# MCC, MCC regulator of WNT signaling pathway in Sus scrofa [A0A5G2R1I9]

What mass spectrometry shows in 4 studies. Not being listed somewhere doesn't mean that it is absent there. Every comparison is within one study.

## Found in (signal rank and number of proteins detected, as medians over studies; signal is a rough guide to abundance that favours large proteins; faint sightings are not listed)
- pancreatic ductal organoids	rank 2800 of 8300 (1 study)
- endometrium	rank 3400 of 5100 (1 study)
- pancreas	rank 4200 of 6500 (2 studies, 3700 to 4800)